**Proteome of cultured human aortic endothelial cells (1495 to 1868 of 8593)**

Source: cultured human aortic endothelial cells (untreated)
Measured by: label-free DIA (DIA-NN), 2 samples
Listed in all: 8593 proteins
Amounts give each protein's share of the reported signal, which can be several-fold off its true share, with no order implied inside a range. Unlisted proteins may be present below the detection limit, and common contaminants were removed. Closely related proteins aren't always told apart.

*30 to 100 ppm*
{"gene name": "AAMDC", "protein": "Mth938 domain-containing protein"}
{"gene name": "ABRACL", "protein": "Costars family protein ABRACL"}
{"gene name": "ACAA1", "protein": "3-ketoacyl-CoA thiolase, peroxisomal"}
{"gene name": "ACAD9", "protein": "Complex I assembly factor ACAD9, mitochondrial"}
{"gene name": "ACBD3", "protein": "Golgi resident protein GCP60"}
{"gene name": "ACSL3", "protein": "Fatty acid CoA ligase Acsl3"}
{"gene name": "ACSL4", "protein": "Long-chain-fatty-acid--CoA ligase 4"}
{"gene name": "ACTA1", "protein": "Actin, alpha skeletal muscle"}
{"gene name": "ACTL6A", "protein": "Actin-like protein 6A"}
{"gene name": "ADA", "protein": "Adenosine deaminase"}
{"gene name": "ADD3", "protein": "Gamma-adducin"}
{"gene name": "ADSL", "protein": "Adenylosuccinate lyase"}
{"gene name": "AGK", "protein": "Acylglycerol kinase, mitochondrial"}
{"gene name": "AGL", "protein": "Glycogen debranching enzyme"}
{"gene name": "AGPS", "protein": "Alkyldihydroxyacetonephosphate synthase, peroxisomal"}
{"gene name": "AIDA", "protein": "Axin interactor, dorsalization-associated protein"}
{"gene name": "AIP", "protein": "AH receptor-interacting protein"}
{"gene name": "AKT1", "protein": "RAC-alpha serine/threonine-protein kinase"}
{"gene name": "ALG5", "protein": "Dolichyl-phosphate beta-glucosyltransferase"}
{"gene name": "AMPD2", "protein": "AMP deaminase 2"}
{"gene name": "ANP32E", "protein": "Acidic leucine-rich nuclear phosphoprotein 32 family member E"}
{"gene name": "AP3B1", "protein": "AP-3 complex subunit beta-1"}
{"gene name": "AP3M1", "protein": "AP-3 complex subunit mu-1"}
{"gene name": "APEH", "protein": "Acylamino-acid-releasing enzyme"}
{"gene name": "APLP2", "protein": "Amyloid beta precursor like protein 2"}
{"gene name": "APPL1", "protein": "DCC-interacting protein 13-alpha"}
{"gene name": "ARF5", "protein": "ADP-ribosylation factor 5"}
{"gene name": "ARHGAP17", "protein": "Rho GTPase-activating protein 17"}
{"gene name": "ARID1B", "protein": "AT-rich interactive domain-containing protein 1B"}
{"gene name": "ARL1", "protein": "ADP-ribosylation factor-like protein 1"}
{"gene name": "ARPIN", "protein": "Arpin"}
{"gene name": "ARPP19", "protein": "cAMP-regulated phosphoprotein 19"}
{"gene name": "ARRB1", "protein": "Beta-arrestin-1"}
{"gene name": "ASCC3", "protein": "Activating signal cointegrator 1 complex subunit 3"}
{"gene name": "ATP1B1", "protein": "Sodium/potassium-transporting ATPase subunit beta-1"}
{"gene name": "ATP2B4", "protein": "Plasma membrane calcium-transporting ATPase 4"}
{"gene name": "ATP5PF", "protein": "ATP synthase peripheral stalk subunit F6, mitochondrial"}
{"gene name": "ATXN10", "protein": "Ataxin-10"}
{"gene name": "AVL9", "protein": "Late secretory pathway protein AVL9 homolog"}
{"gene name": "B2M", "protein": "Beta-2-microglobulin"}
{"gene name": "BCAT2", "protein": "Branched-chain-amino-acid aminotransferase, mitochondrial"}
{"gene name": "BIN1", "protein": "Myc box-dependent-interacting protein 1"}
{"gene name": "BOP1", "protein": "Ribosome biogenesis protein BOP1"}
{"gene name": "CAB39", "protein": "Calcium-binding protein 39"}
{"gene name": "CARHSP1", "protein": "Calcium-regulated heat-stable protein 1"}
{"gene name": "CASP3", "protein": "Caspase-3"}
{"gene name": "CASP7", "protein": "Caspase-7"}
{"gene name": "CCAR1", "protein": "Cell division cycle and apoptosis regulator protein 1"}
{"gene name": "CCDC47", "protein": "PAT complex subunit CCDC47"}
{"gene name": "CCDC6", "protein": "Coiled-coil domain-containing protein 6"}
{"gene name": "CCT6B", "protein": "T-complex protein 1 subunit zeta-2"}
{"gene name": "CD81", "protein": "CD81 antigen"}
{"gene name": "CDC5L", "protein": "Cell division cycle 5-like protein"}
{"gene name": "CERS2", "protein": "Ceramide synthase 2"}
{"gene name": "CHCHD2", "protein": "Coiled-coil-helix-coiled-coil-helix domain-containing protein 2"}
{"gene name": "CHCHD3", "protein": "MICOS complex subunit MIC19"}
{"gene name": "CHD4", "protein": "Chromodomain-helicase-DNA-binding protein 4"}
{"gene name": "CHMP4B", "protein": "Charged multivesicular body protein 4b"}
{"gene name": "CHMP5", "protein": "Charged multivesicular body protein 5"}
{"gene name": "CHST14", "protein": "Carbohydrate sulfotransferase 14"}
{"gene name": "CLINT1", "protein": "Clathrin interactor 1"}
{"gene name": "CLN5", "protein": "Bis(monoacylglycero)phosphate synthase CLN5"}
{"gene name": "CNP", "protein": "2',3'-cyclic-nucleotide 3'-phosphodiesterase"}
{"gene name": "COA3", "protein": "Cytochrome c oxidase assembly factor 3 homolog, mitochondrial"}
{"gene name": "COL4A1", "protein": "Collagen alpha-1(IV) chain"}
{"gene name": "COMT", "protein": "Catechol O-methyltransferase"}
{"gene name": "COPS4", "protein": "COP9 signalosome complex subunit 4"}
{"gene name": "COPS8", "protein": "COP9 signalosome complex subunit 8"}
{"gene name": "COX17", "protein": "Cytochrome c oxidase copper chaperone"}
{"gene name": "CPT2", "protein": "Carnitine O-palmitoyltransferase 2, mitochondrial"}
{"gene name": "CRKL", "protein": "Crk-like protein"}
{"gene name": "CRTAP", "protein": "Cartilage-associated protein"}
{"gene name": "CRYZ", "protein": "Quinone oxidoreductase"}
{"gene name": "CSNK1A1", "protein": "Casein kinase I isoform alpha"}
{"gene name": "CSTF2", "protein": "Cleavage stimulation factor subunit 2"}
{"gene name": "DAB2", "protein": "Disabled homolog 2"}
{"gene name": "DCAKD", "protein": "Dephospho-CoA kinase domain-containing protein"}
{"gene name": "DCP1A", "protein": "mRNA-decapping enzyme 1A"}
{"gene name": "DDAH1", "protein": "N(G),N(G)-dimethylarginine dimethylaminohydrolase 1"}
{"gene name": "DDX46", "protein": "Probable ATP-dependent RNA helicase DDX46"}
{"gene name": "DDX6", "protein": "Probable ATP-dependent RNA helicase DDX6"}
{"gene name": "DERL1", "protein": "Derlin-1"}
{"gene name": "DLAT", "protein": "Dihydrolipoyllysine-residue acetyltransferase component of pyruvate dehydrogenase complex, mitochondrial"}
{"gene name": "DNAJA1", "protein": "DnaJ homolog subfamily A member 1"}
{"gene name": "DNASE2", "protein": "Deoxyribonuclease-2-alpha"}
{"gene name": "DNPH1", "protein": "5-hydroxymethyl-dUMP N-hydrolase"}
{"gene name": "DOCK9", "protein": "Dedicator of cytokinesis protein 9"}
{"gene name": "DR1", "protein": "Protein Dr1"}
{"gene name": "DRAP1", "protein": "Dr1-associated corepressor"}
{"gene name": "DUSP23", "protein": "Dual specificity protein phosphatase 23"}
{"gene name": "EBP", "protein": "3-beta-hydroxysteroid-Delta(8),Delta(7)-isomerase"}
{"gene name": "EFL1", "protein": "Elongation factor-like GTPase 1"}
{"gene name": "EIF1AX", "protein": "Eukaryotic translation initiation factor 1A, X-chromosomal"}
{"gene name": "EIF2B3", "protein": "Translation initiation factor eIF2B subunit gamma"}
{"gene name": "ELAC2", "protein": "Zinc phosphodiesterase ELAC protein 2"}
{"gene name": "EMG1", "protein": "Ribosomal RNA small subunit methyltransferase NEP1"}
{"gene name": "ENOSF1", "protein": "Mitochondrial enolase superfamily member 1"}
{"gene name": "ENSA", "protein": "Alpha-endosulfine"}
{"gene name": "ENY2", "protein": "Transcription and mRNA export factor ENY2"}
{"gene name": "EPB41L2", "protein": "Band 4.1-like protein 2"}
{"gene name": "ERBIN", "protein": "Erbin"}
{"gene name": "ERLIN1", "protein": "Erlin-1"}
{"gene name": "ERLIN2", "protein": "Erlin-2"}
{"gene name": "EXOSC6", "protein": "Exosome complex component MTR3"}
{"gene name": "FAM107B", "protein": "Protein FAM107B"}
{"gene name": "FAM120A", "protein": "Constitutive coactivator of PPAR-gamma-like protein 1"}
{"gene name": "FBN2", "protein": "Fibrillin-2"}
{"gene name": "FKBP5", "protein": "Peptidyl-prolyl cis-trans isomerase FKBP5"}
{"gene name": "FNDC3B", "protein": "Fibronectin type III domain-containing protein 3B"}
{"gene name": "GALE", "protein": "UDP-glucose 4-epimerase"}
{"gene name": "GFM1", "protein": "Elongation factor G, mitochondrial"}
{"gene name": "GFPT1", "protein": "Glutamine--fructose-6-phosphate aminotransferase [isomerizing] 1"}
{"gene name": "GFUS", "protein": "GDP-L-fucose synthase"}
{"gene name": "GGCT", "protein": "Gamma-glutamylcyclotransferase"}
{"gene name": "GGH", "protein": "Gamma-glutamyl hydrolase"}
{"gene name": "GIMAP7", "protein": "GTPase IMAP family member 7"}
{"gene name": "GIMAP8", "protein": "GTPase IMAP family member 8"}
{"gene name": "GLTP", "protein": "Glycolipid transfer protein"}
{"gene name": "GM2A", "protein": "Ganglioside GM2 activator"}
{"gene name": "GMFB", "protein": "Glia maturation factor beta"}
{"gene name": "GNAS", "protein": "Guanine nucleotide-binding protein G(s) subunit alpha isoforms short"}
{"gene name": "GOLGA2", "protein": "Golgin subfamily A member 2"}
{"gene name": "GOLGB1", "protein": "Golgin subfamily B member 1"}
{"gene name": "GPS1", "protein": "COP9 signalosome complex subunit 1"}
{"gene name": "GRB2", "protein": "Growth factor receptor-bound protein 2"}
{"gene name": "GRWD1", "protein": "Glutamate-rich WD repeat-containing protein 1"}
{"gene name": "GSDMD", "protein": "Gasdermin-D"}
{"gene name": "GSPT1/GSPT2", "protein": "Eukaryotic peptide chain release factor GTP-binding subunit ERF3A"}
{"gene name": "GSPT2", "protein": "Eukaryotic peptide chain release factor GTP-binding subunit ERF3B"}
{"gene name": "GSTM3", "protein": "Glutathione S-transferase Mu 3"}
{"gene name": "GTPBP1", "protein": "GTP-binding protein 1"}
{"gene name": "GTPBP4", "protein": "GTP-binding protein 4"}
{"gene name": "HADH", "protein": "Hydroxyacyl-coenzyme A dehydrogenase, mitochondrial"}
{"gene name": "HAS1", "protein": "Hyaluronan synthase 1"}
{"gene name": "HERC4", "protein": "Probable E3 ubiquitin-protein ligase HERC4"}
{"gene name": "HIBCH", "protein": "3-hydroxyisobutyryl-CoA hydrolase, mitochondrial"}
{"gene name": "HLA-H/HLA-A", "protein": "Putative HLA class I histocompatibility antigen, alpha chain H"}
{"gene name": "HMGA2", "protein": "High mobility group protein HMGI-C"}
{"gene name": "HOMER3", "protein": "Homer protein homolog 3"}
{"gene name": "HSPA4L", "protein": "Heat shock 70 kDa protein 4L"}
{"gene name": "HTRA2", "protein": "Serine protease HTRA2, mitochondrial"}
{"gene name": "HYI", "protein": "Putative hydroxypyruvate isomerase"}
{"gene name": "IARS2", "protein": "Isoleucine--tRNA ligase, mitochondrial"}
{"gene name": "IFITM1/IFITM3/IFITM2", "protein": "Interferon-induced transmembrane protein 1"}
{"gene name": "IL6ST", "protein": "Interleukin-6 receptor subunit beta"}
{"gene name": "INF2", "protein": "Inverted formin-2"}
{"gene name": "IST1", "protein": "IST1 homolog"}
{"gene name": "ITGA6", "protein": "Integrin alpha-6"}
{"gene name": "ITGB3", "protein": "Integrin beta-3"}
{"gene name": "ITPA", "protein": "Inosine triphosphate pyrophosphatase"}
{"gene name": "ITSN1", "protein": "Intersectin-1"}
{"gene name": "JUP", "protein": "Junction plakoglobin"}
{"gene name": "KDM5C", "protein": "Lysine-specific demethylase 5C"}
{"gene name": "LGMN", "protein": "Legumain"}
{"gene name": "LIMA1", "protein": "LIM domain and actin-binding protein 1"}
{"gene name": "LONP1", "protein": "Lon protease homolog, mitochondrial"}
{"gene name": "LOXL2", "protein": "Lysyl oxidase homolog 2"}
{"gene name": "LPCAT2", "protein": "Lysophosphatidylcholine acyltransferase 2"}
{"gene name": "LRRC40", "protein": "Leucine-rich repeat-containing protein 40"}
{"gene name": "LSM12", "protein": "Protein LSM12"}
{"gene name": "LSM8", "protein": "U6 snRNA-associated Sm-like protein LSm8"}
{"gene name": "MAGT1", "protein": "Dolichyl-diphosphooligosaccharide--protein glycosyltransferase subunit MAGT1"}
{"gene name": "MAOA", "protein": "Amine oxidase [flavin-containing] A"}
{"gene name": "MAPK6", "protein": "Mitogen-activated protein kinase 6"}
{"gene name": "MBOAT7", "protein": "Membrane-bound acylglycerophosphatidylinositol O-acyltransferase MBOAT7"}
{"gene name": "MICAL2", "protein": "[F-actin]-monooxygenase MICAL2"}
{"gene name": "MINPP1", "protein": "Multiple inositol polyphosphate phosphatase 1"}
{"gene name": "MMP1", "protein": "Interstitial collagenase"}
{"gene name": "MOB1B/MOB1A", "protein": "MOB kinase activator 1B"}
{"gene name": "MOB4", "protein": "MOB-like protein phocein"}
{"gene name": "MRPL11", "protein": "Large ribosomal subunit protein uL11m"}
{"gene name": "MRPL34", "protein": "Large ribosomal subunit protein bL34m"}
{"gene name": "MRPL37", "protein": "Large ribosomal subunit protein mL37"}
{"gene name": "MRPS11", "protein": "Small ribosomal subunit protein uS11m"}
{"gene name": "MRPS18A", "protein": "Large ribosomal subunit protein mL66"}
{"gene name": "MT-CO1", "protein": "Cytochrome c oxidase subunit 1"}
{"gene name": "MTAP", "protein": "S-methyl-5'-thioadenosine phosphorylase"}
{"gene name": "MYADM", "protein": "Myeloid-associated differentiation marker"}
{"gene name": "MYCT1", "protein": "Myc target protein 1"}
{"gene name": "MYEF2", "protein": "Myelin expression factor 2"}
{"gene name": "MYO1D", "protein": "Unconventional myosin-Id"}
{"gene name": "NAA10", "protein": "N-alpha-acetyltransferase 10"}
{"gene name": "NAGA", "protein": "Alpha-N-acetylgalactosaminidase"}
{"gene name": "NCAPD2", "protein": "Condensin complex subunit 1"}
{"gene name": "NCBP1", "protein": "Nuclear cap-binding protein subunit 1"}
{"gene name": "NCEH1", "protein": "Neutral cholesterol ester hydrolase 1"}
{"gene name": "NCK1", "protein": "SH2/SH3 adapter protein NCK1"}
{"gene name": "NCLN", "protein": "BOS complex subunit NCLN"}
{"gene name": "NCSTN", "protein": "Nicastrin"}
{"gene name": "NDRG1", "protein": "Protein NDRG1"}
{"gene name": "NDUFA13", "protein": "NADH dehydrogenase [ubiquinone] 1 alpha subcomplex subunit 13"}
{"gene name": "NDUFA5", "protein": "NADH dehydrogenase [ubiquinone] 1 alpha subcomplex subunit 5"}
{"gene name": "NDUFAB1", "protein": "Acyl carrier protein, mitochondrial"}
{"gene name": "NDUFAF2", "protein": "NADH dehydrogenase [ubiquinone] 1 alpha subcomplex assembly factor 2"}
{"gene name": "NDUFC2", "protein": "NADH dehydrogenase [ubiquinone] 1 subunit C2"}
{"gene name": "NDUFS7", "protein": "NADH dehydrogenase [ubiquinone] iron-sulfur protein 7, mitochondrial"}
{"gene name": "NIT2", "protein": "Omega-amidase NIT2"}
{"gene name": "NOVA1/NOVA2", "protein": "RNA-binding protein Nova-1"}
{"gene name": "NOVA2", "protein": "RNA-binding protein Nova-2"}
{"gene name": "NPTN", "protein": "Neuroplastin"}
{"gene name": "NRAS/HRAS/KRAS", "protein": "GTPase NRas"}
{"gene name": "NSUN2", "protein": "RNA cytosine C(5)-methyltransferase NSUN2"}
{"gene name": "NTMT1", "protein": "N-terminal Xaa-Pro-Lys N-methyltransferase 1"}
{"gene name": "NUDT2", "protein": "Bis(5'-nucleosyl)-tetraphosphatase [asymmetrical]"}
{"gene name": "NUDT4", "protein": "Diphosphoinositol polyphosphate phosphohydrolase 2"}
{"gene name": "NUP205", "protein": "Nuclear pore complex protein Nup205"}
{"gene name": "NUP98", "protein": "Nuclear pore complex protein Nup98-Nup96"}
{"gene name": "OVCA2", "protein": "Esterase OVCA2"}
{"gene name": "P4HA2", "protein": "Prolyl 4-hydroxylase subunit alpha-2"}
{"gene name": "PABPN1", "protein": "Polyadenylate-binding protein 2"}
{"gene name": "PAIP1", "protein": "Polyadenylate-binding protein-interacting protein 1"}
{"gene name": "PAK3/PAK1/PAK2", "protein": "Serine/threonine-protein kinase PAK 3"}
{"gene name": "PARVA", "protein": "Alpha-parvin"}
{"gene name": "PBDC1", "protein": "Protein PBDC1"}
{"gene name": "PCNP", "protein": "PEST proteolytic signal-containing nuclear protein"}
{"gene name": "PCYT1A", "protein": "Choline-phosphate cytidylyltransferase A"}
{"gene name": "PDAP1", "protein": "28 kDa heat- and acid-stable phosphoprotein"}
{"gene name": "PDLIM3", "protein": "PDZ and LIM domain protein 3"}
{"gene name": "PELP1", "protein": "Proline-, glutamic acid- and leucine-rich protein 1"}
{"gene name": "PES1", "protein": "Pescadillo homolog"}
{"gene name": "PEX14", "protein": "Peroxisomal membrane protein PEX14"}
{"gene name": "PFDN4", "protein": "Prefoldin subunit 4"}
{"gene name": "PFKM", "protein": "ATP-dependent 6-phosphofructokinase, muscle type"}
{"gene name": "PGAM5", "protein": "Serine/threonine-protein phosphatase PGAM5, mitochondrial"}
{"gene name": "PGM2L1", "protein": "Glucose 1,6-bisphosphate synthase"}
{"gene name": "PGP", "protein": "Glycerol-3-phosphate phosphatase"}
{"gene name": "PITPNB", "protein": "Phosphatidylinositol transfer protein beta isoform"}
{"gene name": "PKN1", "protein": "Serine/threonine-protein kinase N1"}
{"gene name": "PLCB3", "protein": "1-phosphatidylinositol 4,5-bisphosphate phosphodiesterase beta-3"}
{"gene name": "PLCG1", "protein": "1-phosphatidylinositol 4,5-bisphosphate phosphodiesterase gamma-1"}
{"gene name": "PLXND1", "protein": "Plexin-D1"}
{"gene name": "POFUT1", "protein": "GDP-fucose protein O-fucosyltransferase 1"}
{"gene name": "POLR2F", "protein": "DNA-directed RNA polymerases I, II, and III subunit RPABC2"}
{"gene name": "POR", "protein": "NADPH--cytochrome P450 reductase"}
{"gene name": "PPIC", "protein": "Peptidyl-prolyl cis-trans isomerase C"}
{"gene name": "PPIE", "protein": "Peptidyl-prolyl cis-trans isomerase E"}
{"gene name": "PPIH", "protein": "Peptidyl-prolyl cis-trans isomerase H"}
{"gene name": "PPIL1", "protein": "Peptidyl-prolyl cis-trans isomerase-like 1"}
{"gene name": "PPP1R12A", "protein": "Protein phosphatase 1 regulatory subunit 12A"}
{"gene name": "PPP3CA", "protein": "Protein phosphatase 3 catalytic subunit alpha"}
{"gene name": "PPP4R1", "protein": "Serine/threonine-protein phosphatase 4 regulatory subunit 1"}
{"gene name": "PREPL", "protein": "Prolyl endopeptidase-like"}
{"gene name": "PRRC1", "protein": "Protein PRRC1"}
{"gene name": "PSMD9", "protein": "26S proteasome non-ATPase regulatory subunit 9"}
{"gene name": "PTK2", "protein": "Focal adhesion kinase 1"}
{"gene name": "PTPN1", "protein": "Tyrosine-protein phosphatase non-receptor type 1"}
{"gene name": "PTPN11", "protein": "Tyrosine-protein phosphatase non-receptor type 11"}
{"gene name": "PTPRB", "protein": "Receptor-type tyrosine-protein phosphatase beta"}
{"gene name": "PTRHD1", "protein": "Putative peptidyl-tRNA hydrolase PTRHD1"}
{"gene name": "PVR", "protein": "Poliovirus receptor"}
{"gene name": "PXN", "protein": "Paxillin"}
{"gene name": "PYCARD", "protein": "Apoptosis-associated speck-like protein containing a CARD"}
{"gene name": "Q6ZSR9", "protein": "Uncharacterized protein FLJ45252"}
{"gene name": "QDPR", "protein": "Dihydropteridine reductase"}
{"gene name": "RAB15", "protein": "Ras-related protein Rab-15"}
{"gene name": "RAB18", "protein": "Ras-related protein Rab-18"}
{"gene name": "RAB27A", "protein": "Ras-related protein Rab-27A"}
{"gene name": "RAB32", "protein": "Ras-related protein Rab-32"}
{"gene name": "RAB35", "protein": "Ras-related protein Rab-35"}
{"gene name": "RAB3B", "protein": "Ras-related protein Rab-3B"}
{"gene name": "RAB5B", "protein": "Ras-related protein Rab-5B"}
{"gene name": "RAB8A", "protein": "Ras-related protein Rab-8A"}
{"gene name": "RABGGTA", "protein": "Geranylgeranyl transferase type-2 subunit alpha"}
{"gene name": "RABIF", "protein": "Guanine nucleotide exchange factor MSS4"}
{"gene name": "RALB", "protein": "Ras-related protein Ral-B"}
{"gene name": "RANBP2", "protein": "E3 SUMO-protein ligase RanBP2"}
{"gene name": "RAP2A/RAP2B/RAP2C", "protein": "Ras-related protein Rap-2a"}
{"gene name": "RAP2B", "protein": "Ras-related protein Rap-2b"}
{"gene name": "RBBP7", "protein": "Histone-binding protein RBBP7"}
{"gene name": "RBM12", "protein": "RNA-binding protein 12"}
{"gene name": "RBM17", "protein": "Splicing factor 45"}
{"gene name": "RBM25", "protein": "RNA-binding protein 25"}
{"gene name": "RBM4", "protein": "RNA-binding protein 4"}
{"gene name": "RBM8A", "protein": "RNA-binding protein 8A"}
{"gene name": "RBMS1", "protein": "RNA-binding motif, single-stranded-interacting protein 1"}
{"gene name": "RBX1", "protein": "E3 ubiquitin-protein ligase RBX1"}
{"gene name": "RELA", "protein": "Transcription factor p65"}
{"gene name": "RHOG", "protein": "Rho-related GTP-binding protein RhoG"}
{"gene name": "RMDN3", "protein": "Regulator of microtubule dynamics protein 3"}
{"gene name": "RPA1", "protein": "Replication protein A 70 kDa DNA-binding subunit"}
{"gene name": "RRAS", "protein": "Ras-related protein R-Ras"}
{"gene name": "RRM1", "protein": "Ribonucleoside-diphosphate reductase large subunit"}
{"gene name": "RTN3", "protein": "Reticulon-3"}
{"gene name": "SACM1L", "protein": "Phosphatidylinositol-3-phosphatase SAC1"}
{"gene name": "SCRN1", "protein": "Secernin-1"}
{"gene name": "SEC16A", "protein": "Protein transport protein Sec16A"}
{"gene name": "SEC23IP", "protein": "SEC23-interacting protein"}
{"gene name": "SERPINB1", "protein": "Leukocyte elastase inhibitor"}
{"gene name": "SERPINB8", "protein": "Serpin B8"}
{"gene name": "SF3B5", "protein": "Splicing factor 3B subunit 5"}
{"gene name": "SF3B6", "protein": "Splicing factor 3B subunit 6"}
{"gene name": "SH3BP4", "protein": "SH3 domain-binding protein 4"}
{"gene name": "SHANK3", "protein": "SH3 and multiple ankyrin repeat domains protein 3"}
{"gene name": "SKIC3", "protein": "Superkiller complex protein 3"}
{"gene name": "SKIC8", "protein": "Superkiller complex protein 8"}
{"gene name": "SLC16A3", "protein": "Monocarboxylate transporter 4"}
{"gene name": "SLC25A11", "protein": "Mitochondrial 2-oxoglutarate/malate carrier protein"}
{"gene name": "SLIRP", "protein": "SRA stem-loop-interacting RNA-binding protein, mitochondrial"}
{"gene name": "SLK", "protein": "STE20-like serine/threonine-protein kinase"}
{"gene name": "SMC1A", "protein": "Structural maintenance of chromosomes protein 1A"}
{"gene name": "SNRPB2", "protein": "U2 small nuclear ribonucleoprotein B''"}
{"gene name": "SNW1", "protein": "SNW domain-containing protein 1"}
{"gene name": "SNX1", "protein": "Sorting nexin-1"}
{"gene name": "SNX2", "protein": "Sorting nexin-2"}
{"gene name": "SNX6", "protein": "Sorting nexin-6"}
{"gene name": "SNX9", "protein": "Sorting nexin-9"}
{"gene name": "SOD2", "protein": "Superoxide dismutase [Mn], mitochondrial"}
{"gene name": "SON", "protein": "Protein SON"}
{"gene name": "SORBS3", "protein": "Vinexin"}
{"gene name": "SORD", "protein": "Sorbitol dehydrogenase"}
{"gene name": "SP100", "protein": "Nuclear autoantigen Sp-100"}
{"gene name": "SPART", "protein": "Spartin"}
{"gene name": "SPCS2", "protein": "Signal peptidase complex subunit 2"}
{"gene name": "SPNS1", "protein": "Protein spinster homolog 1"}
{"gene name": "SPTLC1", "protein": "Serine palmitoyltransferase 1"}
{"gene name": "SRP72", "protein": "Signal recognition particle subunit SRP72"}
{"gene name": "SRPRA", "protein": "Signal recognition particle receptor subunit alpha"}
{"gene name": "SRSF2", "protein": "Serine/arginine-rich splicing factor 2"}
{"gene name": "SRSF4", "protein": "Serine/arginine-rich splicing factor 4"}
{"gene name": "SSRP1", "protein": "FACT complex subunit SSRP1"}
{"gene name": "STAB1", "protein": "Stabilin-1"}
{"gene name": "STARD3NL", "protein": "STARD3 N-terminal-like protein"}
{"gene name": "STK24", "protein": "Serine/threonine-protein kinase 24"}
{"gene name": "SUCLA2", "protein": "Succinate--CoA ligase [ADP-forming] subunit beta, mitochondrial"}
{"gene name": "SUCLG2", "protein": "Succinate--CoA ligase [GDP-forming] subunit beta, mitochondrial"}
{"gene name": "TAPBP", "protein": "Tapasin"}
{"gene name": "TBC1D15", "protein": "TBC1 domain family member 15"}
{"gene name": "TBCB", "protein": "Tubulin-folding cofactor B"}
{"gene name": "TCERG1", "protein": "Transcription elongation regulator 1"}
{"gene name": "TES", "protein": "Testin"}
{"gene name": "TIAL1", "protein": "Nucleolysin TIAR"}
{"gene name": "TIE1", "protein": "Tyrosine-protein kinase receptor Tie-1"}
{"gene name": "TM9SF2", "protein": "Transmembrane 9 superfamily member 2"}
{"gene name": "TMCO1", "protein": "Calcium load-activated calcium channel"}
{"gene name": "TMED2", "protein": "Transmembrane emp24 domain-containing protein 2"}
{"gene name": "TNKS1BP1", "protein": "182 kDa tankyrase-1-binding protein"}
{"gene name": "TOMM34", "protein": "Mitochondrial import receptor subunit TOM34"}
{"gene name": "TOMM70", "protein": "Mitochondrial import receptor subunit TOM70"}
{"gene name": "TPM2", "protein": "Tropomyosin beta chain"}
{"gene name": "TPR", "protein": "Nucleoprotein TPR"}
{"gene name": "TRIP10", "protein": "Cdc42-interacting protein 4"}
{"gene name": "TRIP11", "protein": "Thyroid receptor-interacting protein 11"}
{"gene name": "TRIR", "protein": "Telomerase RNA component interacting RNase"}
{"gene name": "TSN", "protein": "Translin"}
{"gene name": "TST", "protein": "Thiosulfate sulfurtransferase"}
{"gene name": "TTLL12", "protein": "Tubulin--tyrosine ligase-like protein 12"}
{"gene name": "TWF2", "protein": "Twinfilin-2"}
{"gene name": "TXLNA", "protein": "Alpha-taxilin"}
{"gene name": "UAP1", "protein": "UDP-N-acetylhexosamine pyrophosphorylase"}
{"gene name": "UAP1L1", "protein": "UDP-N-acetylhexosamine pyrophosphorylase-like protein 1"}
{"gene name": "UBL5", "protein": "Ubiquitin-like protein 5"}
{"gene name": "UBLCP1", "protein": "Ubiquitin-like domain-containing CTD phosphatase 1"}
{"gene name": "UBQLN1", "protein": "Ubiquilin-1"}
{"gene name": "UBXN1", "protein": "UBX domain-containing protein 1"}
{"gene name": "UCHL5", "protein": "Ubiquitin carboxyl-terminal hydrolase isozyme L5"}
{"gene name": "UHRF2", "protein": "E3 ubiquitin-protein ligase UHRF2"}
{"gene name": "UNC45A", "protein": "Protein unc-45 homolog A"}
{"gene name": "UQCRQ", "protein": "Cytochrome b-c1 complex subunit 8"}
{"gene name": "USP10", "protein": "Ubiquitin carboxyl-terminal hydrolase 10"}
{"gene name": "USP25", "protein": "Ubiquitin carboxyl-terminal hydrolase 25"}
{"gene name": "USP7", "protein": "Ubiquitin carboxyl-terminal hydrolase 7"}
{"gene name": "VAMP2/VAMP3", "protein": "Vesicle-associated membrane protein 2"}
{"gene name": "VAMP3", "protein": "Vesicle-associated membrane protein 3"}
{"gene name": "VAPB", "protein": "Vesicle-associated membrane protein-associated protein B/C"}
{"gene name": "VKORC1", "protein": "Vitamin K epoxide reductase complex subunit 1"}
{"gene name": "VKORC1L1", "protein": "Vitamin K epoxide reductase complex subunit 1-like protein 1"}
{"gene name": "VPS13C", "protein": "Intermembrane lipid transfer protein VPS13C"}
{"gene name": "VPS4A", "protein": "Vacuolar protein sorting-associated protein 4A"}
{"gene name": "VPS4B", "protein": "Vacuolar protein sorting-associated protein 4B"}
{"gene name": "VRK1", "protein": "Serine/threonine-protein kinase VRK1"}
{"gene name": "XRN2", "protein": "5'-3' exoribonuclease 2"}
{"gene name": "YES1", "protein": "Tyrosine-protein kinase Yes"}
{"gene name": "ZMPSTE24", "protein": "CAAX prenyl protease 1 homolog"}
{"gene name": "ZNF185", "protein": "Zinc finger protein 185"}